## Ddx50 – RNA helicase, Rattus norvegicus [D3ZG48]

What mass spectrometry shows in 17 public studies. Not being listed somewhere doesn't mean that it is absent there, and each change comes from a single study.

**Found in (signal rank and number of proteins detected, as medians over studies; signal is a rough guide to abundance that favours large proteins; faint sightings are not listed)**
  primitive heart tube | #1400 of 7100 (1 study)
  heart primordium | #1500 of 7200 (1 study)
  R28 cells | #1400 of 4200 (1 study)
  INS-1E cells | #2400 of 10000 (1 study)
  cardiomyocytes | #1900 of 5500 (1 study)
  bone marrow mesenchymal stromal cells | #2400 of 7300 (1 study)
  ovary | #1600 of 2400 (1 study)
  INS-1 cells | #2500 of 5000 (1 study)
  prostate | #2400 of 3900 (1 study)
  glomerulus | #3200 of 6200 (1 study)
  atrial cardiomyocytes | #2800 of 4400 (1 study)
  liver | #3200 of 5200 (2 studies, 1900 to 4500)
  NR8383 cells | #3600 of 6000 (1 study)
  heart | #3900 of 6500 (2 studies, 3600 to 4300)
  neurointermediate lobe of pituitary | #4500 of 7400 (2 studies, 4100 to 5000)

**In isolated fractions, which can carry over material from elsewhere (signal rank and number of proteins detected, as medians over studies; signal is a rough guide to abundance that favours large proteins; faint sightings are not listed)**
  INS-1E cells, nucleus | #450 of 9300 (1 study)
  L6 myoblasts, membranes | #750 of 6200 (1 study)
  INS-1E cells, membranes | #2300 of 9300 (1 study)

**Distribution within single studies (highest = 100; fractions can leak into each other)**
  fractions of INS-1E cells: nucleus 100, whole 8, membranes 8, cytoplasm 1

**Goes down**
  membrane-enriched fraction of rat L6 myoblast cell line differentiated into myotubes; 3 days of differentiation vs undifferentiated myoblasts: 1.6-fold (n=3)
  membrane-enriched fraction of rat L6 myoblast cell line differentiated into myotubes; 7-day myotubes vs undifferentiated myoblasts: 1.7-fold (n=3)

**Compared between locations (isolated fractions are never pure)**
  Rattus norvegicus INS-1E cells; cytoplasm vs total lysate: 31-fold lower (n=3)
  Rattus norvegicus INS-1E cells; nucleus vs total lysate: 12-fold higher (n=3)